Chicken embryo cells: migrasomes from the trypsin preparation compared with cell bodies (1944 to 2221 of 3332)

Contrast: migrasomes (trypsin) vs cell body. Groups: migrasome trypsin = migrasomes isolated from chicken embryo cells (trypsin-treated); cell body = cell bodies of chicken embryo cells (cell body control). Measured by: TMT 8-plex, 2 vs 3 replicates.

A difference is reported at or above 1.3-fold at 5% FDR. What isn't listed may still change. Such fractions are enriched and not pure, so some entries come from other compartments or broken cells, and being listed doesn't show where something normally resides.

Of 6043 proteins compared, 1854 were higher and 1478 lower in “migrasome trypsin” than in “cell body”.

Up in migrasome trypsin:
ApaG domain-containing protein (POLDIP2): 2.1x, 2/2 agree; Sema domain-containing protein (PLXNB3): 2.1x, 2/2 agree; RRM domain-containing protein (SLIRP): 2.1x, 2/2 agree; Dihydrolipoamide acetyltransferase component of pyruvate dehydrogenase complex (PDHX): 2.1x, 2/2 agree; Uncharacterized protein (MRPS16): 2.1x, 2/2 agree; Fatty acyl-CoA reductase (FAR2): 2.1x, 2/2 agree; Calcitonin gene-related peptide type 1 receptor (CALCRL): 2.1x, 2/2 agree; Saposin B-type domain-containing protein (AOAH): 2.1x, 2/2 agree; ATP synthase, H+ transporting, mitochondrial Fo complex subunit s (factor B) (ATP5S): 2.1x, 2/2 agree; Protein-tyrosine-phosphatase (PTPRA): 2.1x, 2/2 agree; Myosin regulatory light chain 2, smooth muscle major isoform (P02612): 2.1x, 2/2 agree; Electron transfer flavoprotein subunit alpha (ETFA): 2.1x, 2/2 agree; Glycerol-3-phosphate dehydrogenase (GPD2): 2.1x, 2/2 agree; Ovotransferrin (LOC416959): 2.1x, 2/2 agree; Uncharacterized protein (LY75): 2.1x, 2/2 agree; ER membrane protein complex subunit 6 (EMC6): 2.1x, 2/2 agree; Phospholipase B-like (PLBD2): 2.1x, 2/2 agree; Membrane magnesium transporter (MMGT1): 2.1x, 2/2 agree; Uncharacterized protein (KIRREL): 2x, 2/2 agree; Uncharacterized protein (CBR4): 2x, 2/2 agree.
Uncharacterized protein (ADAM17): 2x, 2/2 agree; Uncharacterized protein (HSPA13): 2x, 2/2 agree; Uncharacterized protein (TENM3): 2x, 2/2 agree; Peptidase S1 domain-containing protein (CFD): 2x, 2/2 agree; AP3A hydrolase (ENPP4): 2x, 2/2 agree; Uncharacterized protein (MRPS22): 2x, 2/2 agree; Small monomeric GTPase (RAP2C): 2x, 2/2 agree; Superoxide dismutase (SOD2): 2x, 2/2 agree; SMB domain-containing protein (VTN): 2x, 2/2 agree; Inactive tyrosine-protein kinase 7 (PTK7): 2x, 2/2 agree; Carn_acyltransf domain-containing protein (CPT2): 2x, 2/2 agree; Inhibitor_I29 domain-containing protein (A0A3Q3ACI5): 2x, 2/2 agree; Uncharacterized protein (ATP6AP1): 2x, 2/2 agree; Uncharacterized protein (PLA2G15): 2x, 2/2 agree; Ectonucleoside triphosphate diphosphohydrolase 5 (ENTPD5): 2x, 2/2 agree; Uncharacterized protein (RAPGEF1): 2x, 2/2 agree; Succinate dehydrogenase [ubiquinone] cytochrome b small subunit (SDHD): 2x, 2/2 agree; Uncharacterized protein (PTGFRN): 2x, 2/2 agree; Uncharacterized protein (APOA4): 2x, 2/2 agree; Uncharacterized protein (SLC35A1): 2x, 2/2 agree.
Uncharacterized protein (PDPR): 2x, 2/2 agree; Uncharacterized protein (MRPL42): 2x, 2/2 agree; Phosphatidate cytidylyltransferase, mitochondrial (TAMM41): 2x, 2/2 agree; Mitochondrial import inner membrane translocase subunit TIM44 (TIMM44): 2x, 2/2 agree; Sarcoplasmic/endoplasmic reticulum calcium ATPase 2 (ATP2A2): 2x, 2/2 agree; 75 kDa glucose-regulated protein (HSPA9): 2x, 2/2 agree; Uncharacterized protein (XXYLT1): 2x, 2/2 agree; SAM domain-containing protein (STIM1): 2x, 2/2 agree; Major facilitator superfamily domain-containing protein 5 (MFSD5): 2x, 2/2 agree; CN hydrolase domain-containing protein (BTD): 2x, 2/2 agree; Phospholipid-transporting ATPase (ATP11A): 2x, 2/2 agree; Methylmalonyl-CoA isomerase (MUT): 2x, 2/2 agree; ZnMc domain-containing protein (MMP15): 2x, 2/2 agree; Uncharacterized protein (RAP1A): 2x, 2/2 agree; Peptidase S1 domain-containing protein (PRSS23): 2x, 2/2 agree; Long-chain specific acyl-CoA dehydrogenase, mitochondrial (ACADL): 2x, 2/2 agree; RAP domain-containing protein (TBRG4): 2x, 2/2 agree; Hydroxyacyl-CoA dehydrogenase trifunctional multienzyme complex subunit beta (HADHB): 2x, 2/2 agree; Uncharacterized protein (ROBO1): 2x, 2/2 agree; Glypican-1 (GPC1): 2x, 2/2 agree.
zf-Tim10_DDP domain-containing protein (TIMM10B): 2x, 2/2 agree; Hexosyltransferase (B3GNT9): 2x, 2/2 agree; Uncharacterized protein (MAGI2): 2x, 2/2 agree; Uncharacterized protein (MRPL44): 2x, 2/2 agree; Hemoglobin subunit pi (P02007): 2x, 2/2 agree; Uncharacterized protein (LOC100857197): 2x, 2/2 agree; Uncharacterized protein (MRPS34): 2x, 2/2 agree; Peptidylprolyl isomerase (FKBP11): 2x, 2/2 agree; VPS10 domain-containing protein (SORT1): 2x, 2/2 agree; Uncharacterized protein (CCDC134): 2x, 2/2 agree; Mitochondrial ribosomal protein L4 (A0A3Q2UHD3): 2x, 2/2 agree; Hyaluronidase (HYAL2): 2x, 2/2 agree; Uncharacterized protein (ERO1B): 2x, 2/2 agree; Plug_translocon domain-containing protein (SEC61A1): 2x, 2/2 agree; Uncharacterized protein (ABCC10): 2x, 2/2 agree; Uncharacterized protein (PIGT): 2x, 2/2 agree; Adenosine deaminase (CECR1): 2x, 2/2 agree; Phospholipase (PLD1): 2x, 2/2 agree; Uncharacterized protein (LOC425607): 2x, 2/2 agree; Uncharacterized protein (CYP26B1): 2x, 2/2 agree.
Succinate--CoA ligase (SUCLG1): 2x, 2/2 agree; Protein-serine/threonine kinase (PDK1): 2x, 2/2 agree; Tyrosine--tRNA ligase (YARS2): 2x, 2/2 agree; Uncharacterized protein (MRPL13): 2x, 2/2 agree; Uncharacterized protein (CNTNAP1): 2x, 2/2 agree; ZP domain-containing protein (ENG): 2x, 2/2 agree; Iron-sulfur cluster assembly 2 (E1C786): 2x, 2/2 agree; alpha-1,2-Mannosidase (MAN1A2): 2x, 2/2 agree; Uncharacterized protein (LACTB): 2x, 2/2 agree; Uncharacterized protein (MOGS): 2x, 2/2 agree; Aminotran_1_2 domain-containing protein (GCAT): 2x, 2/2 agree; Plasminogen (PLG): 2x, 2/2 agree; Uncharacterized protein (GUSB): 2x, 2/2 agree; Complex I-B17 (NDUFB6): 2x, 2/2 agree; GTPase NRas (NRAS): 2x, 2/2 agree; Cathepsin X (CTSZ): 2x, 2/2 agree; GDP-fucose protein O-fucosyltransferase 1 (POFUT1): 2x, 2/2 agree; Pannexin_like domain-containing protein (LRRC8D): 2x, 2/2 agree; Chromosome 1 open reading frame 21 (C8H1ORF21): 2x, 2/2 agree; Sacchrp_dh_NADP domain-containing protein (SCCPDH): 2x, 2/2 agree.
Post-GPI attachment to proteins factor 3 (PGAP3): 2x, 2/2 agree; Tetraspanin (TSPAN14): 2x, 2/2 agree; Uncharacterized protein (SFXN4): 2x, 2/2 agree; Calcium-transporting ATPase (ATP2B1): 2x, 2/2 agree; Mitochondrial ribosomal protein L43 (MRPL43): 2x, 2/2 agree; BTB domain-containing protein (KCTD12): 2x, 2/2 agree; Glutamate dehydrogenase (NAD(P)(+)) (GLUD2): 2x, 2/2 agree; Uncharacterized protein (LOC416755): 2x, 2/2 agree; Uncharacterized protein (MRPL55): 2x, 2/2 agree; HIT domain-containing protein (HINT1): 2x, 2/2 agree; EGF-like domain-containing protein (HHIP): 2x, 2/2 agree; Uncharacterized protein (A0A3Q2U150): 2x, 2/2 agree; Sema domain-containing protein (PLXNA1): 2x, 2/2 agree; Post-GPI attachment to proteins factor 1 (PGAP1): 2x, 2/2 agree; Uncharacterized protein (CLMP): 2x, 2/2 agree; Microsomal prostaglandin E synthase 2 (PTGES2): 2x, 2/2 agree; Protein tweety homolog (TTYH3): 2x, 2/2 agree; AMP-binding domain-containing protein (SLC27A4): 2x, 2/2 agree; Golgin subfamily A member 7 (GOLGA7): 2x, 2/2 agree; Uncharacterized protein (IGSF3): 2x, 2/2 agree.
Uncharacterized protein (SLC25A32): 2x, 2/2 agree; Ubiquinone biosynthesis monooxygenase COQ6, mitochondrial (COQ6): 2x, 2/2 agree; Lysine ketoglutarate reductase (AASS): 2x, 2/2 agree; Phospholipid-transporting ATPase (ATP11B): 2x, 2/2 agree; Cation-transporting ATPase (ATP13A3): 2x, 2/2 agree; Propionate--CoA ligase (ACSS3): 2x, 2/2 agree; FERM domain-containing protein (A0A1D5PTS7): 2x, 2/2 agree; PNPLA domain-containing protein (PNPLA8): 2x, 2/2 agree; Uncharacterized protein (STEAP3): 2x, 2/2 agree; Uncharacterized protein (C7): 2x, 2/2 agree; Succinyl-CoA:3-ketoacid-coenzyme A transferase (OXCT1): 2x, 2/2 agree; Sulfurtransferase (TST): 2x, 2/2 agree; Uncharacterized protein (MRPL21): 2x, 2/2 agree; Complex I-B16.6 (NDUFA13): 2x, 2/2 agree; Procollagen C-endopeptidase enhancer (A0A1D5P6B0): 2x, 2/2 agree; Protein-tyrosine sulfotransferase (TPST1): 2x, 2/2 agree; Elongation factor Tu, mitochondrial (TUFM): 2x, 2/2 agree; 5-aminolevulinate synthase, erythroid-specific, mitochondrial (ALAS2): 2x, 2/2 agree; Uncharacterized protein (MRPL41): 2x, 2/2 agree.

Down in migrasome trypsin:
Mediator of RNA polymerase II transcription subunit 22 (MED22): 1.6x, 2/2 agree; Uncharacterized protein (VPS26B): 1.6x, 2/2 agree; Proto-oncogene c-Rel (REL): 1.6x, 2/2 agree; S10_plectin domain-containing protein (RPS10): 1.6x, 2/2 agree; DNA helicase (CHD5): 1.6x, 2/2 agree; Pleckstrin homology domain-containing family F member 2 (PLEKHF2): 1.6x, 2/2 agree; Delta-aminolevulinic acid dehydratase (ALAD): 1.6x, 2/2 agree; Uncharacterized protein (RAD21): 1.6x, 2/2 agree; Uncharacterized protein (NUP133): 1.6x, 2/2 agree; Protein-tyrosine-phosphatase (PTPN1): 1.6x, 2/2 agree; FPG_CAT domain-containing protein (NEIL1): 1.6x, 2/2 agree; WD repeat-containing protein 44 (WDR44): 1.6x, 2/2 agree; Malic enzyme (ME1): 1.6x, 2/2 agree; CAP-ZIP_m domain-containing protein (FAM21C): 1.6x, 2/2 agree; Aminotran_5 domain-containing protein (SCLY): 1.6x, 2/2 agree; Snurportin-1 (SNUPN): 1.6x, 2/2 agree; Cytotoxic granule associated RNA binding protein TIA1 (TIA1): 1.6x, 2/2 agree; Vesicle-trafficking protein SEC22b (SEC22B): 1.6x, 2/2 agree; DZF domain-containing protein (ZFR2): 1.6x, 2/2 agree.
RNA helicase (DDX52): 1.6x, 2/2 agree; Peptidylprolyl isomerase (FKBP3): 1.6x, 2/2 agree; Argininosuccinate synthase (ASS1): 1.6x, 2/2 agree; Uncharacterized protein (CDKN2AIP): 1.6x, 2/2 agree; WD_REPEATS_REGION domain-containing protein (CDC40): 1.6x, 2/2 agree; Uncharacterized protein (NBEAL2): 1.6x, 2/2 agree; Nicotinamide phosphoribosyltransferase (PBEF1): 1.6x, 2/2 agree; Uncharacterized protein (SEH1L): 1.6x, 2/2 agree; Clathrin light chain (CLTB): 1.6x, 2/2 agree; Uncharacterized protein (METTL3): 1.6x, 2/2 agree; Cytoplasmic activation-proliferation-associated protein 1 (CAPRIN1): 1.6x, 2/2 agree; Uncharacterized protein (MTSS1): 1.6x, 2/2 agree; LRRNT domain-containing protein (PRELP): 1.6x, 2/2 agree; Uncharacterized protein (PURG): 1.6x, 2/2 agree; TRUD domain-containing protein (PUS7): 1.6x, 2/2 agree; Glutathione-dependent dehydroascorbate reductase (GSTO2): 1.6x, 2/2 agree; Peptidase_M3 domain-containing protein (THOP1): 1.6x, 2/2 agree; Mevalonate kinase (MVK): 1.6x, 2/2 agree; Seryl-tRNA synthetase (SARS): 1.6x, 2/2 agree.
Ubiquitin specific peptidase 53 (USP53): 1.6x, 2/2 agree; Glutathione transferase (GSTT1L): 1.6x, 2/2 agree; Uncharacterized protein (AFDN): 1.6x, 2/2 agree; Pre-B-cell leukemia transcription factor 1 (PBX1A): 1.6x, 2/2 agree; Uncharacterized protein (SUGT1): 1.6x, 2/2 agree; Uncharacterized protein (PDCD5): 1.6x, 2/2 agree; Optineurin (OPTN): 1.6x, 2/2 agree; Cytochrome P450 2H2 (CYP2H2): 1.6x, 2/2 agree; Eukaryote initiation factor 2 beta (EIF2B): 1.6x, 2/2 agree; DDRGK domain-containing protein 1 (DDRGK1): 1.6x, 2/2 agree; Uncharacterized protein (TPD52L2): 1.6x, 2/2 agree; Replication protein A 70 kDa DNA-binding subunit (RPA1): 1.6x, 2/2 agree; Uncharacterized protein (EML4): 1.6x, 2/2 agree; WH2 domain-containing protein (WIPF2): 1.6x, 2/2 agree; Pericentriolar material 1 protein (PCM1): 1.6x, 2/2 agree; RHD domain-containing protein (NFATC3): 1.6x, 2/2 agree; Transcription elongation factor SPT5 (SUPT5H): 1.6x, 2/2 agree; CBFD_NFYB_HMF domain-containing protein (POLE3): 1.6x, 2/2 agree; PH domain-containing protein (PLEKHA7): 1.6x, 2/2 agree.
HTH La-type RNA-binding domain-containing protein (LARP4): 1.6x, 2/2 agree; Uncharacterized protein (ITSN2): 1.6x, 2/2 agree; Adenylyltransferase and sulfurtransferase MOCS3 (MOCS3): 1.6x, 2/2 agree; SH3 domain-containing protein (MIA2): 1.6x, 2/2 agree; Protein-tyrosine-phosphatase (DUSP12): 1.6x, 2/2 agree; Zinc finger ZZ-type and EF-hand domain containing 1 (E1BRV1): 1.6x, 2/2 agree; Endo/exonuclease/phosphatase domain-containing protein (NOCT): 1.6x, 2/2 agree; MPN domain-containing protein (STAMBPL1): 1.6x, 2/2 agree; High mobility group protein 20A (HMG20A): 1.6x, 2/2 agree; Uncharacterized protein (CDK5RAP3): 1.6x, 2/2 agree; Uncharacterized protein (SRI): 1.6x, 2/2 agree; Uncharacterized protein (FAM114A2): 1.6x, 2/2 agree; Uncharacterized protein (LOC112530162): 1.6x, 2/2 agree; Major vault protein (MVP): 1.6x, 2/2 agree; [Histone H3]-trimethyl-L-lysine(9) demethylase (KDM4A): 1.6x, 2/2 agree; ESCRT-II complex subunit VPS25 (VPS25): 1.6x, 2/2 agree; Aha1_N domain-containing protein (AHSA1): 1.6x, 2/2 agree; Platelet-activating factor acetylhydrolase IB subunit beta (PAFAH1B2): 1.6x, 2/2 agree; Uncharacterized protein (RAVER2): 1.6x, 2/2 agree.
Phosphomannomutase (PMM1): 1.6x, 2/2 agree; J domain-containing protein (DNAJB4): 1.6x, 2/2 agree; Signal recognition particle subunit SRP72 (SRP72): 1.6x, 2/2 agree; Uncharacterized protein (SKIV2L2): 1.6x, 2/2 agree; Ubiquitin carboxyl-terminal hydrolase (UCHL5): 1.6x, 2/2 agree; Uncharacterized protein (APPL1): 1.6x, 2/2 agree; Death associated protein 1 (DAP): 1.6x, 2/2 agree; MRG domain-containing protein (MORF4L2): 1.5x, 2/2 agree; Uncharacterized protein (TEX30): 1.5x, 2/2 agree; Mini-chromosome maintenance complex-binding protein (MCMBP): 1.5x, 2/2 agree; Endophilin-B2 (SH3GLB2): 1.5x, 2/2 agree; U3 small nucleolar RNA-associated protein 15 homolog (UTP15): 1.5x, 2/2 agree; GFO_IDH_MocA domain-containing protein (DHDH): 1.5x, 2/2 agree; SMC hinge domain-containing protein (SMCHD1): 1.5x, 2/2 agree; Ubiquitin-like domain-containing CTD phosphatase 1 (UBLCP1): 1.5x, 2/2 agree; Ubiquitin-like domain-containing protein (UBFD1): 1.5x, 2/2 agree; Rab-GAP TBC domain-containing protein (TBC1D15): 1.5x, 2/2 agree; Uncharacterized protein (STIP1): 1.5x, 2/2 agree; Heme-binding protein 1 (HEBP1): 1.5x, 2/2 agree.
Selenide, water dikinase (SEPHS2L): 1.5x, 2/2 agree; RNA 3'-terminal phosphate cyclase (RTCA): 1.5x, 2/2 agree; Uncharacterized protein (LOC424588): 1.5x, 2/2 agree; Ubiquitin carboxyl-terminal hydrolase (UCHL3): 1.5x, 2/2 agree; BRO1 domain-containing protein (PDCD6IP): 1.5x, 2/2 agree; Uncharacterized protein (APLF): 1.5x, 2/2 agree; Uncharacterized protein (NXF1): 1.5x, 2/2 agree; Mapk-regulated corepressor-interacting protein 1 (MCRIP1): 1.5x, 2/2 agree; Signal recognition particle 54 kDa protein (SRP54): 1.5x, 2/2 agree; AH domain-containing protein (ARFIP1): 1.5x, 2/2 agree; Microtubule-associated protein RP/EB family member 1 (MAPRE1): 1.5x, 2/2 agree; AAA domain-containing protein (ATAD1): 1.5x, 2/2 agree; Mediator of RNA polymerase II transcription subunit 10 (MED10): 1.5x, 2/2 agree; DDHD domain-containing protein (DDHD2): 1.5x, 2/2 agree; RWD domain-containing protein (RWDD1): 1.5x, 2/2 agree; Cytochrome b-245 light chain (CYBA): 1.5x, 2/2 agree; Protein strawberry notch homolog 1 (SBNO1): 1.5x, 2/2 agree; PTB domain-containing protein (A0A1D5NWV2): 1.5x, 2/2 agree; Aldo_ket_red domain-containing protein (AKR7A2): 1.5x, 2/2 agree.
MPN domain-containing protein (FAM175B): 1.5x, 2/2 agree; ANK_REP_REGION domain-containing protein (PSMD10): 1.5x, 2/2 agree; PKcGMP_CC domain-containing protein (A0A3Q2U4G4): 1.5x, 2/2 agree; Uncharacterized protein (KLHDC4): 1.5x, 2/2 agree; Uncharacterized protein (PHYKPL): 1.5x, 2/2 agree; Uncharacterized protein (ASAP2): 1.5x, 2/2 agree; Cytosolic Fe-S cluster assembly factor NUBP2 (NUBP2): 1.5x, 2/2 agree; NudC domain-containing protein 1 (NUDCD1): 1.5x, 2/2 agree; Cysteine and histidine-rich domain-containing protein 1 (CHORDC1): 1.5x, 2/2 agree; Uncharacterized protein (BYSL): 1.5x, 2/2 agree; Ubiquitin-fold modifier 1 (UFM1): 1.5x, 2/2 agree; Tubulin beta chain (TUBB2A): 1.5x, 2/2 agree; Uncharacterized protein (TAF5): 1.5x, 2/2 agree; Uncharacterized protein (PHLPP1): 1.5x, 2/2 agree; Enolase-phosphatase E1 (ENOPH1): 1.5x, 2/2 agree; Uncharacterized protein (CCDC6): 1.5x, 2/2 agree; Lysozyme C (LYZ): 1.5x, 2/2 agree; Eukaryotic translation elongation factor 1 delta (EEF1D): 1.5x, 2/2 agree; Uncharacterized protein (A0A1D5PQW7): 1.5x, 2/2 agree.
LEM domain-containing protein (ANKLE2): 1.5x, 2/2 agree; Uncharacterized protein (SRSF5): 1.5x, 2/2 agree; PABS domain-containing protein (SRM): 1.5x, 2/2 agree; UBC core domain-containing protein (UBE2L6): 1.5x, 2/2 agree; Uncharacterized protein (SLAIN2): 1.5x, 2/2 agree; Casein kinase I isoform epsilon (CSNK1E): 1.5x, 2/2 agree.